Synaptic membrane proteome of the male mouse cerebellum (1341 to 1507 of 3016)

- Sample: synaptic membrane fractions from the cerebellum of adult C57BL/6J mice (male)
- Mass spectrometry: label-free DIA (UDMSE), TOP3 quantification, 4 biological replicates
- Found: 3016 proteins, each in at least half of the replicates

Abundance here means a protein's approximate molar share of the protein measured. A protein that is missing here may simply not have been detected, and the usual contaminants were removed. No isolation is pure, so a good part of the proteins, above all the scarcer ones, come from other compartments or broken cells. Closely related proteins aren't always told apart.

Inorganic pyrophosphatase 2, mitochondrial (Ppa2): 180 ppm, usual location: mitochondrion; Fatty-acid amide hydrolase 1 (Faah): 180 ppm, usual location: endoplasmic reticulum and Golgi; Amine oxidase [flavin-containing] B (Maob): 180 ppm, usual location: mitochondrion; Receptor-type tyrosine-protein phosphatase F (Ptprf): 180 ppm, usual location: membrane; Centrosomal protein of 290 kDa (Cep290): 180 ppm, usual location: cytoplasm and cytoskeleton; Leucine-rich repeat LGI family member 3 (Lgi3): 180 ppm, usual location: secreted and cytoplasmic vesicle; NCK-interacting protein with SH3 domain (Nckipsd): 180 ppm, usual location: nucleus; Metabotropic glutamate receptor 3 (Grm3): 180 ppm, usual location: cell membrane; ADP-ribosylation factor GTPase-activating protein 2 (Arfgap2): 180 ppm, usual location: cytoplasm and Golgi; Very-long-chain enoyl-CoA reductase (Tecr): 180 ppm, usual location: endoplasmic reticulum; Beta-centractin (Actr1b): 180 ppm, usual location: cytoplasm and cytoskeleton; Acetyl-CoA carboxylase 2 (Acacb): 170 ppm, usual location: mitochondrion; Protein phosphatase 1 regulatory subunit 7 (Ppp1r7): 170 ppm, usual location: nucleus; Dual specificity mitogen-activated protein kinase kinase 1 (Map2k1): 170 ppm, usual location: cytoplasm and cytoskeleton; CD82 antigen (Cd82): 170 ppm, usual location: cell membrane and cytoplasmic vesicle; 26S proteasome regulatory subunit 8 (Psmc5): 170 ppm, usual location: cytoplasm and nucleus; WD repeat-containing protein 37 (Wdr37): 170 ppm, usual location: cytoplasm and nucleus; UDP-glucose:glycoprotein glucosyltransferase 1 (Uggt1): 170 ppm, usual location: endoplasmic reticulum; Ninein-like protein (Ninl): 170 ppm, usual location: cytoplasm and cytoskeleton; Large ribosomal subunit protein eL29 (Rpl29): 170 ppm, usual location: cytoplasm; Charged multivesicular body protein 4b (Chmp4b): 170 ppm, usual location: cytoplasm and cytosol; Sarcoplasmic/endoplasmic reticulum calcium ATPase 1 (Atp2a1): 170 ppm, usual location: endoplasmic reticulum and sarcoplasmic reticulum membrane.
Misshapen-like kinase 1 (Mink1): 170 ppm, usual location: cytoplasm and postsynaptic density; Protein MTSS 2 (Mtss2): 170 ppm, usual location: cytoplasm and cell projection; Arf-GAP with SH3 domain, ANK repeat and PH domain-containing protein 2 (Asap2): 170 ppm, usual location: cytoplasm and Golgi; Fatty acid CoA ligase Acsl3 (Acsl3): 170 ppm, usual location: mitochondrion and peroxisome; Translocon-associated protein subunit alpha (Ssr1): 170 ppm, usual location: endoplasmic reticulum; Protein canopy homolog 2 (Cnpy2): 170 ppm, usual location: endoplasmic reticulum; XK-related protein 7 (Xkr7): 170 ppm, usual location: cell membrane; Non-receptor tyrosine-protein kinase TYK2 (Tyk2): 170 ppm; Potassium/sodium hyperpolarization-activated cyclic nucleotide-gated channel 2 (Hcn2): 170 ppm, usual location: cell membrane; ER membrane protein complex subunit 4 (Emc4): 170 ppm, usual location: endoplasmic reticulum; NSFL1 cofactor p47 (Nsfl1c): 170 ppm, usual location: nucleus and Golgi; Lysophospholipid acyltransferase LPCAT4 (Lpcat4): 170 ppm, usual location: endoplasmic reticulum; Traf2 and NCK-interacting protein kinase (Tnik): 170 ppm, usual location: nucleus and cytoplasm; CAP-Gly domain-containing linker protein 1 (Clip1): 170 ppm, usual location: cytoplasm and cytoskeleton; Pre-mRNA-processing factor 19 (Prpf19): 170 ppm, usual location: nucleus and nucleoplasm; Centrosomal protein of 170 kDa (Cep170): 170 ppm, usual location: cytoplasm and cytoskeleton; Ankyrin repeat and sterile alpha motif domain-containing protein 1B (Anks1b): 170 ppm, usual location: cytoplasm and nucleus; Signal recognition particle receptor subunit beta (Srprb): 170 ppm, usual location: endoplasmic reticulum; Neuronal vesicle trafficking-associated protein 1 (Nsg1): 170 ppm, usual location: membrane and Golgi; Ephrin type-A receptor 4 (Epha4): 170 ppm, usual location: cell membrane and cell projection; Centrosomal protein of 295 kDa (Cep295): 170 ppm, usual location: cytoplasm and cytoskeleton; Phospholipid transfer protein C2CD2L (C2cd2l): 170 ppm, usual location: endoplasmic reticulum and cell membrane.
Valine--tRNA ligase (Vars1): 170 ppm; Proliferation marker protein Ki-67 (Mki67): 170 ppm, usual location: chromosome and nucleus; Cysteine-rich protein 2 (Crip2): 170 ppm; Acyl-coenzyme A thioesterase 9, mitochondrial (Acot9): 170 ppm, usual location: mitochondrion; Barrier-to-autointegration factor (Banf1): 170 ppm, usual location: nucleus and chromosome; Prelamin-A/C (Lmna): 170 ppm, usual location: nucleus and nucleoplasm; Isocitrate dehydrogenase [NADP] cytoplasmic (Idh1): 170 ppm, usual location: cytoplasm and cytosol; Putative lipid scramblase CLPTM1 (Clptm1): 170 ppm, usual location: membrane; Holocytochrome c-type synthase (Hccs): 170 ppm, usual location: mitochondrion and membrane; Alpha-crystallin B chain (Cryab): 170 ppm, usual location: cytoplasm and cytosol; MICOS complex subunit Mic27 (Apool): 170 ppm, usual location: mitochondrion; Tubulin-specific chaperone D (Tbcd): 170 ppm, usual location: cell junction and tight junction; Thioredoxin domain-containing protein 5 (Txndc5): 170 ppm, usual location: endoplasmic reticulum; ARF GTPase-activating protein GIT1 (Git1): 170 ppm, usual location: cytoplasm and presynapse; Acidic leucine-rich nuclear phosphoprotein 32 family member B (Anp32b): 170 ppm, usual location: nucleus; Inactive hydroxysteroid dehydrogenase-like protein 1 (Hsdl1): 170 ppm, usual location: mitochondrion; 26S proteasome non-ATPase regulatory subunit 4 (Psmd4): 170 ppm; DnaJ homolog subfamily B member 2 (Dnajb2): 170 ppm, usual location: cytoplasm and nucleus; Carnitine O-palmitoyltransferase 1, liver isoform (Cpt1a): 170 ppm, usual location: mitochondrion; Ras-related protein Rab-31 (Rab31): 170 ppm, usual location: early endosome and Golgi; Isochorismatase domain-containing protein 2A (Isoc2a): 170 ppm, usual location: cytoplasm and nucleus; Diablo IAP-binding mitochondrial protein (Diablo): 170 ppm, usual location: mitochondrion and cytoplasm.
Adhesion G protein-coupled receptor L3 (Adgrl3): 170 ppm, usual location: cell membrane and postsynaptic cell membrane; Rho GTPase-activating protein 23 (Arhgap23): 170 ppm; Prenylcysteine oxidase 1 (Pcyox1): 170 ppm, usual location: lysosome; Large ribosomal subunit protein eL36 (Rpl36): 170 ppm, usual location: cytoplasm and cytosol; 1-acyl-sn-glycerol-3-phosphate acyltransferase alpha (Agpat1): 170 ppm, usual location: endoplasmic reticulum; Glia maturation factor beta (Gmfb): 170 ppm; ProSAAS (Pcsk1n): 170 ppm, usual location: secreted and Golgi; Sperm flagellar protein 2 (Spef2): 160 ppm, usual location: cell projection and cilium; 3-mercaptopyruvate sulfurtransferase (Mpst): 160 ppm, usual location: cytoplasm and mitochondrion; Eukaryotic translation initiation factor 2 subunit 2 (Eif2s2): 160 ppm, usual location: cytoplasm and cytosol; Abl interactor 2 (Abi2): 160 ppm, usual location: cell projection and lamellipodium; Malonyl-CoA-acyl carrier protein transacylase, mitochondrial (Mcat): 160 ppm, usual location: mitochondrion; CAAX prenyl protease 1 homolog (Zmpste24): 160 ppm, usual location: endoplasmic reticulum and nucleus; Potassium-transporting ATPase alpha chain 1 (Atp4a): 160 ppm, usual location: apical cell membrane; GrpE protein homolog 1, mitochondrial (Grpel1): 160 ppm, usual location: mitochondrion; BOS complex subunit NOMO1 (Nomo1): 160 ppm, usual location: endoplasmic reticulum; Protein phosphatase 1 regulatory subunit 17 (Ppp1r17): 160 ppm; Endoplasmic reticulum resident protein 44 (Erp44): 160 ppm, usual location: endoplasmic reticulum; cAMP-dependent protein kinase type I-alpha regulatory subunit (Prkar1a): 160 ppm, usual location: cell membrane; Leucine-rich repeat-containing protein 57 (Lrrc57): 160 ppm, usual location: membrane; Vacuolar protein sorting-associated protein 33A (Vps33a): 160 ppm, usual location: cytoplasmic vesicle and late endosome membrane; CDP-diacylglycerol--inositol 3-phosphatidyltransferase (Cdipt): 160 ppm, usual location: endoplasmic reticulum and cell membrane.
Mitogen-activated protein kinase 3 (Mapk3): 160 ppm, usual location: cytoplasm and nucleus; Dedicator of cytokinesis protein 9 (Dock9): 160 ppm, usual location: endomembrane system; Vesicular glutamate transporter 2 (Slc17a6): 160 ppm, usual location: cytoplasmic vesicle and secretory vesicle; Serine/threonine-protein kinase STK11 (Stk11): 160 ppm, usual location: nucleus and cytoplasm; Leucine-rich repeat-containing protein 59 (Lrrc59): 160 ppm, usual location: microsome membrane and endoplasmic reticulum; Protein ZNF365 (Znf365): 160 ppm, usual location: cytoplasm and cytoskeleton; Synaptotagmin-3 (Syt3): 160 ppm, usual location: cell membrane and cytoplasmic vesicle; Large ribosomal subunit protein eL30 (Rpl30): 160 ppm, found in 3 of 4, usual location: cytoplasm; Optic atrophy 3 protein homolog (Opa3): 160 ppm, usual location: mitochondrion; Monoacylglycerol lipase ABHD6 (Abhd6): 160 ppm, usual location: late endosome membrane and lysosome; NADH dehydrogenase [ubiquinone] 1 alpha subcomplex subunit 5 (Ndufa5): 160 ppm, usual location: mitochondrion; (3R)-3-hydroxyacyl-CoA dehydrogenase (Hsd17b8): 160 ppm, usual location: mitochondrion; Thyroid hormone receptor-associated protein 3 (Thrap3): 160 ppm, usual location: nucleus and nucleoplasm; Protein kinase C epsilon type (Prkce): 160 ppm, usual location: cytoplasm and cytoskeleton; Protein tweety homolog 3 (Ttyh3): 160 ppm, usual location: cell membrane; V-type proton ATPase subunit G 2 (Atp6v1g2): 160 ppm, usual location: melanosome and cytoplasmic vesicle; Actin-binding protein WASF1 (Wasf1): 160 ppm, usual location: cytoplasm and cytoskeleton; Glutamyl-tRNA(Gln) amidotransferase subunit A, mitochondrial (Qrsl1): 160 ppm, usual location: mitochondrion; Serine/threonine-protein phosphatase 5 (Ppp5c): 160 ppm, usual location: nucleus and cytoplasm; Large ribosomal subunit protein uL29 (Rpl35): 160 ppm, usual location: cytoplasm; RNA-binding protein 8A (Rbm8a): 160 ppm, usual location: nucleus and cytoplasm; Long-chain-fatty-acid--CoA ligase 1 (Acsl1): 160 ppm, usual location: mitochondrion and peroxisome.
Mitochondrial-processing peptidase subunit beta (Pmpcb): 160 ppm, usual location: mitochondrion; Transcription intermediary factor 1-beta (Trim28): 160 ppm, usual location: nucleus; Serine/threonine-protein phosphatase 2A 56 kDa regulatory subunit beta isoform (Ppp2r5b): 160 ppm, usual location: cytoplasm; Proliferation-associated protein 2G4 (Pa2g4): 160 ppm, usual location: cytoplasm and nucleus; [F-actin]-monooxygenase MICAL3 (Mical3): 160 ppm, usual location: cytoplasm and cell cortex; Serine/threonine-protein kinase MRCK gamma (Cdc42bpg): 160 ppm, usual location: cytoplasm; Intercellular adhesion molecule 5 (Icam5): 160 ppm, usual location: membrane; Serine/threonine-protein phosphatase 2A 65 kDa regulatory subunit A beta isoform (Ppp2r1b): 160 ppm; Immunoglobulin superfamily member 21 (Igsf21): 160 ppm, usual location: postsynaptic cell membrane; Ras-related protein Rap-2b (Rap2b): 160 ppm, usual location: recycling endosome membrane; Cysteine and histidine-rich domain-containing protein 1 (Chordc1): 160 ppm; Stathmin (Stmn1): 160 ppm, usual location: cytoplasm and cytoskeleton; Ankyrin repeat domain-containing protein 11 (Ankrd11): 160 ppm, usual location: nucleus; Protein LYRIC (Mtdh): 160 ppm, usual location: endoplasmic reticulum and nucleus; Tubulin polymerization-promoting protein family member 3 (Tppp3): 150 ppm, usual location: cytoplasm and cytoskeleton; Noelin (Olfm1): 150 ppm, usual location: secreted and synapse; Centrosomal P4.1-associated protein (Cpap): 150 ppm, usual location: cytoplasm and cytoskeleton; WD repeat and FYVE domain-containing protein 3 (Wdfy3): 150 ppm, usual location: nucleus and cytoplasm; Complement C5 (C5): 150 ppm, usual location: secreted and target cell membrane; Pituitary adenylate cyclase-activating polypeptide type I receptor (Adcyap1r1): 150 ppm, usual location: cell membrane; Calpain-2 catalytic subunit (Capn2): 150 ppm, usual location: cytoplasm and cell membrane; Sorcin (Sri): 150 ppm, usual location: cytoplasm and sarcoplasmic reticulum membrane.
Cytoplasmic dynein 2 heavy chain 1 (Dync2h1): 150 ppm, usual location: cytoplasm and cytoskeleton; D-dopachrome decarboxylase (Ddt): 150 ppm, usual location: cytoplasm; Zinc finger protein 318 (Znf318): 150 ppm, usual location: nucleus; Peptidyl-prolyl cis-trans isomerase F, mitochondrial (Ppif): 150 ppm, usual location: mitochondrion; RNA-binding protein 3 (Rbm3): 150 ppm, usual location: nucleus and cytoplasm; Serine hydrolase BPHL (Bphl): 150 ppm, usual location: mitochondrion; Astrocytic phosphoprotein PEA-15 (Pea15): 150 ppm, usual location: cytoplasm; Carbonic anhydrase 2 (Ca2): 150 ppm, usual location: cytoplasm and cell membrane; Cilia- and flagella-associated protein 58 (Cfap58): 150 ppm, usual location: cell projection and cilium; Glyoxalase domain-containing protein 4 (Glod4): 150 ppm, usual location: mitochondrion; Phosphatase and actin regulator 1 (Phactr1): 150 ppm, usual location: cytoplasm and synapse; Plexin-A4 (Plxna4): 150 ppm, usual location: cell membrane; Cannabinoid receptor 1 (Cnr1): 150 ppm, usual location: cell membrane and mitochondrion; Serine/threonine-protein kinase PAK 2 (Pak2): 150 ppm, usual location: cytoplasm and nucleus; Protein NipSnap homolog 2 (Nipsnap2): 150 ppm, usual location: mitochondrion and cytoplasm; 26S proteasome regulatory subunit 6B (Psmc4): 150 ppm, usual location: cytoplasm and nucleus; Cytosolic non-specific dipeptidase (Cndp2): 150 ppm, usual location: cytoplasm; Tropomyosin alpha-4 chain (Tpm4): 150 ppm, usual location: cytoplasm and cytoskeleton; Voltage-dependent calcium channel gamma-7 subunit (Cacng7): 150 ppm, usual location: cell membrane; Serine/threonine-protein phosphatase PP1-alpha catalytic subunit (Ppp1ca): 150 ppm, usual location: cytoplasm and nucleus; Tight junction protein 1 (Tjp1): 150 ppm, usual location: cell membrane and cell junction; Ran-specific GTPase-activating protein (Ranbp1): 150 ppm.
Talin-2 (Tln2): 150 ppm, usual location: cytoplasm and cell junction; OCIA domain-containing protein 2 (Ociad2): 150 ppm, usual location: endosome and mitochondrion; Adenylate kinase 4, mitochondrial (Ak4): 150 ppm, usual location: mitochondrion; Large ribosomal subunit protein eL43 (Rpl37a): 150 ppm, usual location: cytoplasm; Engulfment and cell motility protein 2 (Elmo2): 150 ppm, usual location: cytoplasm and cytosol; Dual specificity protein phosphatase 3 (Dusp3): 150 ppm, usual location: nucleus and cytoplasm; Dual E2 ubiquitin-conjugating enzyme/E3 ubiquitin-protein ligase BIRC6 (Birc6): 150 ppm, usual location: Golgi and endosome; NAD kinase 2, mitochondrial (Nadk2): 150 ppm, usual location: mitochondrion; Adipocyte plasma membrane-associated protein (Apmap): 150 ppm, usual location: membrane; E3 ubiquitin-protein ligase NEDD4-like (Nedd4l): 150 ppm, usual location: cytoplasm and Golgi; Dynamin-2 (Dnm2): 150 ppm, usual location: cytoplasm and cytoskeleton; Ubiquitin-conjugating enzyme E2 variant 2 (Ube2v2): 150 ppm; Small nuclear ribonucleoprotein Sm D1 (Snrpd1): 150 ppm, usual location: cytoplasm and cytosol.